## Protein levels in mouse sciatic nerve neuromas from high-pain animals compared with uninjured sciatic nerve

Transecting the mouse sciatic nerve without repair produces a neuroma at the cut end, made of sprouting axons, Schwann cells, fibroblasts and inflammatory cells. Such neuromas can cause ongoing pain. Neuromas were taken 8–10 weeks after transection from mice that flicked the limb in response to at least 70% of pokes to the neuroma (high-pain) and compared with uninjured sciatic nerves. Both sexes were represented.

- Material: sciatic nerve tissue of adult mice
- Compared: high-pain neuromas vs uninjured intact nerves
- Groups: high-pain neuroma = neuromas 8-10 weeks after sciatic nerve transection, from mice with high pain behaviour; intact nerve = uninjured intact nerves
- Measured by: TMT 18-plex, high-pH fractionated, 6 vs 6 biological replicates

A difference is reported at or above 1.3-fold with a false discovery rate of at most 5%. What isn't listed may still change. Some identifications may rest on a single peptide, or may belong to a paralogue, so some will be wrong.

Of 4922 proteins compared, 15 were higher and 40 lower in “high-pain neuroma” than in “intact nerve”.

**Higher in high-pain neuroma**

| Gene name | Fold change |
| --- | --- |
| Emid1 | 1.7× |
| Grip1 | 1.6× |
| Cd68 | 1.5× |
| P2rx4 | 1.4× |
| Tenm3 | 1.4× |
| C3ar1 | 1.4× |
| Gpnmb | 1.4× |
| Apoe | 1.4× |
| Mcpt4 | 1.4× |
| Hmga1 | 1.4× |
| H3c1 | 1.4× |
| H1-1 | 1.4× |
| Gap43 | 1.3× |
| H1-3 | 1.3× |
| Col28a1 | 1.3× |

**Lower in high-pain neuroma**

| Symbol | Fold change |
| --- | --- |
| Ppp1r1c | 1.7× |
| S100a13 | 1.6× |
| Vsnl1 | 1.6× |
| Pmp2 | 1.6× |
| Ankrd24 | 1.6× |
| Pcp4 | 1.6× |
| S100b | 1.5× |
| Atp5me | 1.5× |
| Pcp4l1 | 1.5× |
| Tuba4a | 1.5× |
| Npy1r | 1.4× |
| Capn7 | 1.4× |
| Nefh | 1.4× |
| Fis1 | 1.4× |
| Fat2 | 1.4× |
| Nefl | 1.4× |
| Gprin1 | 1.4× |
| Calb2 | 1.4× |
| Vat1l | 1.4× |
| Them5 | 1.4× |
| Mbp | 1.4× |
| Tubb4a | 1.4× |
| Svip | 1.4× |
| Cox7c | 1.4× |
| Calb1 | 1.4× |
| Nefm | 1.4× |
| Dusp15 | 1.3× |
| Gjb1 | 1.3× |
| Cenatac | 1.3× |
| Oxr1 | 1.3× |
| Calca | 1.3× |
| Map7d2 | 1.3× |
| Ndufa5 | 1.3× |
| Pcgf6 | 1.3× |
| Prph | 1.3× |
| Aif1l | 1.3× |
| Atp5mg | 1.3× |
| Fgf1 | 1.3× |
| Faim | 1.3× |
| Cd9 | 1.3× |

The neuroma has less myelin P2, myelin basic protein, S100B and neurofilament heavy, medium and light chains than intact nerve. It has more CD68, GPNMB and APOE, pointing to macrophage infiltration, and more GAP43 from regenerating axons. Ratios from reporter-ion TMT are compressed, so these folds likely understate the real differences.